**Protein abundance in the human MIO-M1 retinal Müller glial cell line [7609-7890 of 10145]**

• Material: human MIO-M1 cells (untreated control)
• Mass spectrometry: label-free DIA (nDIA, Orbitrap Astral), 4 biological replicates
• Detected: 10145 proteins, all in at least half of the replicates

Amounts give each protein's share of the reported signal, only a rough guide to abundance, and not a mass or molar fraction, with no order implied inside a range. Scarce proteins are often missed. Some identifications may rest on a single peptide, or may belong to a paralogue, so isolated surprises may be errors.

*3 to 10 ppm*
• ABCD4 – Lysosomal cobalamin transporter ABCD4
• ACAP3 – Arf-GAP with coiled-coil, ANK repeat and PH domain-containing protein 3
• ACOT11 – Acyl-coenzyme A thioesterase 11
• ADPRHL1 – Inactive ADP-ribosyltransferase ARH2
• AFG1L – AFG1-like ATPase
• AFMID – Kynurenine formamidase
• ALKBH8 – tRNA (carboxymethyluridine(34)-5-O)-methyltransferase ALKBH8
• AMN1 – Protein AMN1 homolog
• AMOT – Angiomotin
• ANKRD49 – Ankyrin repeat domain-containing protein 49
• APEX2 – DNA-(apurinic or apyrimidinic site) endonuclease 2
• APLF – Aprataxin and PNK-like factor
• ARHGEF26 – Rho guanine nucleotide exchange factor 26
• ARHGEF28 – Rho guanine nucleotide exchange factor 28
• ARSD – Arylsulfatase D
• ASRGL1 – Isoaspartyl peptidase/L-asparaginase
• ASXL1 – Polycomb group protein ASXL1
• ATAD5 – ATPase family AAA domain-containing protein 5
• ATG4C – Cysteine protease ATG4C
• ATP13A2 – Polyamine-transporting ATPase 13A2
• ATXN1L – Ataxin-1-like
• BACH1 – Transcription regulator protein BACH1
• BAHD1 – Bromo adjacent homology domain-containing 1 protein
• BAIAP2L1 – BAR/IMD domain-containing adapter protein 2-like 1
• BANP – Protein BANP
• BARD1 – BRCA1-associated RING domain protein 1
• BBS5 – BBSome complex member BBS5
• BLM – RecQ-like DNA helicase BLM
• BRCA2 – Breast cancer type 2 susceptibility protein
• BTBD10 – BTB/POZ domain-containing protein 10
• BTBD9 – BTB/POZ domain-containing protein 9
• BTN3A3 – Butyrophilin subfamily 3 member A3
• C1S – Complement C1s subcomponent
• C2CD2 – C2 domain-containing protein 2
• C3orf18 – Uncharacterized protein C3orf18
• C6orf89 – Bombesin receptor-activated protein C6orf89
• CABP1 – Calcium-binding protein 1
• CCDC18 – Coiled-coil domain-containing protein 18
• CD274 – Programmed cell death 1 ligand 1
• CDH17 – Cadherin-17
• CDH6 – Cadherin-6
• CDK14 – Cyclin-dependent kinase 14
• CERS5 – Ceramide synthase 5
• CETN3 – Centrin-3
• CHKB – Choline/ethanolamine kinase
• CHPT1 – Cholinephosphotransferase 1
• CLCN5 – H(+)/Cl(-) exchange transporter 5
• CLDN12 – Claudin-12
• CNKSR2 – Connector enhancer of kinase suppressor of ras 2
• CNTRL – Centriolin
• COQ10A – Coenzyme Q-binding protein COQ10 homolog A, mitochondrial
• COX8A – Cytochrome c oxidase subunit 8A, mitochondrial
• CREB3L1 – Cyclic AMP-responsive element-binding protein 3-like protein 1
• CSGALNACT2 – Chondroitin sulfate N-acetylgalactosaminyltransferase 2
• CYREN – Cell cycle regulator of non-homologous end joining
• DCLK2 – Serine/threonine-protein kinase DCLK2
• DDHD1 – Phospholipase DDHD1
• DDR1 – Epithelial discoidin domain-containing receptor 1
• DIS3L – DIS3-like exonuclease 1
• DMRTA2 – Doublesex- and mab-3-related transcription factor A2
• DNAJC25 – DnaJ homolog subfamily C member 25
• EDNRB – Endothelin receptor type B
• EFHC1 – EF-hand domain-containing protein 1
• ELAC1 – Zinc phosphodiesterase ELAC protein 1
• EMC9 – ER membrane protein complex subunit 9
• ENGASE – Cytosolic endo-beta-N-acetylglucosaminidase
• EPHA3 – Ephrin type-A receptor 3
• ERO1B – ERO1-like protein beta
• ESRRA – Steroid hormone receptor ERR1
• EVI2B – Protein EVI2B
• FAM3A – Protein FAM3A
• FAM76B – Protein FAM76B
• FANCG – Fanconi anemia group G protein
• FBXL19 – F-box/LRR-repeat protein 19
• FBXO17 – F-box only protein 17
• FBXO33 – F-box only protein 33
• FBXW5 – F-box/WD repeat-containing protein 5
• FDX2 – Ferredoxin-2, mitochondrial
• FERMT3 – Fermitin family homolog 3
• FES – Tyrosine-protein kinase Fes/Fps
• FGD6 – FYVE, RhoGEF and PH domain-containing protein 6
• FGF13 – Fibroblast growth factor 13
• FIGN – Fidgetin
• FOXJ2 – Forkhead box protein J2
• FOXP4 – Forkhead box protein P4
• FZD4 – Frizzled-4
• GAB1 – GRB2-associated-binding protein 1
• GARRE1 – Granule associated Rac and RHOG effector protein 1
• GATAD1 – GATA zinc finger domain-containing protein 1
• GCNT1 – Beta-1,3-galactosyl-O-glycosyl-glycoprotein beta-1,6-N-acetylglucosaminyltransferase
• GGNBP2 – Gametogenetin-binding protein 2
• GLIPR1 – Glioma pathogenesis-related protein 1
• GLRX2 – Glutaredoxin-2, mitochondrial
• GPBP1 – Vasculin
• GPR137B – Integral membrane protein GPR137B
• GPR180 – Integral membrane protein GPR180
• GPSM3 – G-protein-signaling modulator 3
• GSTA4 – Glutathione S-transferase A4
• H2AC18 – Histone H2A type 2-A
• HACE1 – E3 ubiquitin-protein ligase HACE1
• HECA – Headcase protein homolog
• HERPUD1 – Homocysteine-responsive endoplasmic reticulum-resident ubiquitin-like domain member 1 protein
• HSPA12B – Heat shock 70 kDa protein 12B
• HYLS1 – Centriolar and ciliogenesis-associated protein HYLS1
• ICE2 – Little elongation complex subunit 2
• IGDCC4 – Immunoglobulin superfamily DCC subclass member 4
• ILRUN – Protein ILRUN
• INO80E – INO80 complex subunit E
• IPPK – Inositol-pentakisphosphate 2-kinase
• IQCB1 – IQ calmodulin-binding motif-containing protein 1
• IRF9 – Interferon regulatory factor 9
• ITGB3 – Integrin beta-3
• ITPKB – Inositol-trisphosphate 3-kinase B
• JADE1 – Protein Jade-1
• JCAD – Junctional cadherin 5-associated protein
• JMJD8 – JmjC domain-containing protein 8
• KCTD21 – BTB/POZ domain-containing protein KCTD21
• KDR – Vascular endothelial growth factor receptor 2
• KLF12 – Krueppel-like factor 12
• KRT2 – Keratin, type II cytoskeletal 2 epidermal
• L3MBTL3 – Lethal(3)malignant brain tumor-like protein 3
• LAMA1 – Laminin subunit alpha-1
• LENG9 – Leukocyte receptor cluster member 9
• LEPROT – Leptin receptor gene-related protein
• LGALS9B – Galectin-9B
• LNX2 – Ligand of Numb protein X 2
• LRR1 – Leucine-rich repeat protein 1
• LRRC28 – Leucine-rich repeat-containing protein 28
• LYSMD1 – LysM and putative peptidoglycan-binding domain-containing protein 1
• MAFF – Transcription factor MafF
• MAP3K5 – Mitogen-activated protein kinase kinase kinase 5
• MAP4K3 – Mitogen-activated protein kinase kinase kinase kinase 3
• MAPT – Microtubule-associated protein tau
• MARS2 – Methionine--tRNA ligase, mitochondrial
• MCOLN3 – Mucolipin-3
• MDFIC – MyoD family inhibitor domain-containing protein
• METTL17 – Ribosome assembly protein METTL17, mitochondrial
• MND1 – Meiotic nuclear division protein 1 homolog
• MRS2 – Magnesium transporter MRS2 homolog, mitochondrial
• MTBP – Mdm2-binding protein
• MTFR2 – Mitochondrial fission regulator 2
• NADK – NAD kinase
• NCR3LG1 – Natural cytotoxicity triggering receptor 3 ligand 1
• NFX1 – Transcriptional repressor NF-X1
• NFXL1 – NF-X1-type zinc finger protein NFXL1
• NGEF – Ephexin-1
• NOPCHAP1 – NOP protein chaperone 1
• NTM – Neurotrimin
• NUDT22 – Uridine diphosphate glucose pyrophosphatase NUDT22
• NUDT6 – Nucleoside diphosphate-linked moiety X motif 6
• OBI1 – ORC ubiquitin ligase 1
• OBSCN – Obscurin
• ODF2 – Outer dense fiber protein 2
• PABIR1 – PPP2R1A-PPP2R2A-interacting phosphatase regulator 1
• PABIR2 – PABIR family member 2
• PACC1 – Proton-activated chloride channel
• PAN3 – PAN2-PAN3 deadenylation complex subunit PAN3
• PBLD – Phenazine biosynthesis-like domain-containing protein
• PCDH20 – Protocadherin-20
• PCTP – Phosphatidylcholine transfer protein
• PDE2A – cGMP-dependent 3',5'-cyclic phosphodiesterase
• PDK2 – [Pyruvate dehydrogenase (acetyl-transferring)] kinase isozyme 2, mitochondrial
• PDSS2 – All trans-polyprenyl-diphosphate synthase PDSS2
• PEX26 – Peroxisome assembly protein 26
• PGGHG – Protein-glucosylgalactosylhydroxylysine glucosidase
• PHF20L1 – PHD finger protein 20-like protein 1
• PIAS1 – E3 SUMO-protein ligase PIAS1
• PIGL – N-acetylglucosaminyl-phosphatidylinositol de-N-acetylase
• PIGQ – Phosphatidylinositol N-acetylglucosaminyltransferase subunit Q
• PIGW – Glucosaminyl-phosphatidylinositol-acyltransferase PIGW
• PJA1 – E3 ubiquitin-protein ligase Praja-1
• PLCE1 – 1-phosphatidylinositol 4,5-bisphosphate phosphodiesterase epsilon-1
• PLEKHB2 – Pleckstrin homology domain-containing family B member 2
• PLEKHG2 – Pleckstrin homology domain-containing family G member 2
• PLXNA4 – Plexin-A4
• PMP2 – Myelin P2 protein
• PNKD – Probable thioesterase PNKD
• POC1A – POC1 centriolar protein homolog A
• POLR3GL – DNA-directed RNA polymerase III subunit RPC7-like
• PPP1R3G – Protein phosphatase 1 regulatory subunit 3G
• PPT2 – Lysosomal thioesterase PPT2
• PRAMEF17 – PRAME family member 17
• PRR5L – Proline-rich protein 5-like
• PSTPIP2 – Proline-serine-threonine phosphatase-interacting protein 2
• PTP4A1 – Protein tyrosine phosphatase type IVA 1
• PTPRC – Receptor-type tyrosine-protein phosphatase C
• PUS10 – tRNA pseudouridine synthase Pus10
• PUS3 – tRNA pseudouridine(38/39) synthase
• RAB39B – Ras-related protein Rab-39B
• RAB3A – Ras-related protein Rab-3A
• RAB3IL1 – Guanine nucleotide exchange factor for Rab-3A
• RAD54B – DNA repair and recombination protein RAD54B
• RAD9A – Cell cycle checkpoint control protein RAD9A
• RASSF3 – Ras association domain-containing protein 3
• RBMS3 – RNA-binding motif, single-stranded-interacting protein 3
• RCOR2 – REST corepressor 2
• RECQL4 – ATP-dependent DNA helicase Q4
• REST – RE1-silencing transcription factor
• RFWD3 – E3 ubiquitin-protein ligase RFWD3
• RGS20 – Regulator of G-protein signaling 20
• RHPN2 – Rhophilin-2
• RIT1 – GTP-binding protein Rit1
• RND3 – Rho-related GTP-binding protein RhoE
• RNF41 – E3 ubiquitin-protein ligase NRDP1
• RWDD2B – RWD domain-containing protein 2B
• S1PR3 – Sphingosine 1-phosphate receptor 3
• SDHAF4 – Succinate dehydrogenase assembly factor 4, mitochondrial
• SDR39U1 – Epimerase family protein SDR39U1
• SGO2 – Shugoshin 2
• SHC3 – SHC-transforming protein 3
• SIK1B – Putative serine/threonine-protein kinase SIK1B
• SIX4 – Homeobox protein SIX4
• SLC25A14 – Brain mitochondrial carrier protein 1
• SLC25A29 – Mitochondrial basic amino acids transporter
• SLC25A36 – Solute carrier family 25 member 36
• SLC35B3 – Adenosine 3'-phospho 5'-phosphosulfate transporter 2
• SLC38A9 – Neutral amino acid transporter 9
• SLC49A4 – Solute carrier family 49 member 4
• SLC5A6 – Sodium-dependent multivitamin transporter
• SLC8B1 – Mitochondrial sodium/calcium exchanger protein
• SMIM19 – Small integral membrane protein 19
• SMURF2 – E3 ubiquitin-protein ligase SMURF2
• SNAP25 – Synaptosomal-associated protein 25
• SOCS2 – Suppressor of cytokine signaling 2
• SOCS6 – Suppressor of cytokine signaling 6
• SOX2 – Transcription factor SOX-2
• SPICE1 – Spindle and centriole-associated protein 1
• SREBF2 – Sterol regulatory element-binding protein 2
• ST3GAL2 – CMP-N-acetylneuraminate-beta-galactosamide-alpha-2,3-sialyltransferase 2
• STIMATE – Store-operated calcium entry regulator STIMATE
• STRADA – STE20-related kinase adapter protein alpha
• STRIP2 – Striatin-interacting protein 2
• STYX – Serine/threonine/tyrosine-interacting protein
• SULF2 – Extracellular sulfatase Sulf-2
• SYTL4 – Synaptotagmin-like protein 4
• TAF1 – Transcription initiation factor TFIID subunit 1
• TATDN2 – 3'-5' RNA nuclease TATDN2
• TCHP – Trichoplein keratin filament-binding protein
• TEAD3 – Transcriptional enhancer factor TEF-5
• TENM4 – Teneurin-4
• THAP4 – Peroxynitrite isomerase THAP4
• TLE4 – Transducin-like enhancer protein 4
• TM2D1 – TM2 domain-containing protein 1
• TMEM106A – Transmembrane protein 106A
• TMEM222 – Transmembrane protein 222
• TMEM47 – Transmembrane protein 47
• TMEM67 – Meckelin
• TPST2 – Protein-tyrosine sulfotransferase 2
• TRAF3IP2 – E3 ubiquitin ligase TRAF3IP2
• TRAM2 – Translocating chain-associated membrane protein 2
• TRIM13 – E3 ubiquitin-protein ligase TRIM13
• TRIM9 – E3 ubiquitin-protein ligase TRIM9
• TSPAN15 – Tetraspanin-15
• TSPAN9 – Tetraspanin-9
• TTC12 – Tetratricopeptide repeat protein 12
• TUBB8 – Tubulin beta-8 chain
• TUSC1 – Tumor suppressor candidate gene 1 protein
• TVP23C – Golgi apparatus membrane protein TVP23 homolog C
• TXNDC11 – Thioredoxin domain-containing protein 11
• TXNRD3 – Thioredoxin reductase 3
• UCK1 – Uridine-cytidine kinase 1
• USP37 – Ubiquitin carboxyl-terminal hydrolase 37
• VEZT – Vezatin
• VPS54 – Vacuolar protein sorting-associated protein 54
• WDR83OS – PAT complex subunit Asterix
• XPA – DNA repair protein complementing XP-A cells
• XPR1 – Solute carrier family 53 member 1
• ZBED5 – Zinc finger BED domain-containing protein 5
• ZC3H8 – Zinc finger CCCH domain-containing protein 8
• ZCCHC10 – Zinc finger CCHC domain-containing protein 10
• ZMAT5 – Zinc finger matrin-type protein 5
• ZMYND11 – Zinc finger MYND domain-containing protein 11
• ZNF316 – Zinc finger protein 316
• ZNF330 – Zinc finger protein 330
• ZNF362 – Zinc finger protein 362
• ZNF451 – E3 SUMO-protein ligase ZNF451
• ZNF532 – Zinc finger protein 532
• ZNF574 – Zinc finger protein 574
• ZNF580 – Zinc finger protein 580
• ZNF629 – Zinc finger protein 629
• ZNF69 – Zinc finger protein 69
• ZSCAN25 – Zinc finger and SCAN domain-containing protein 25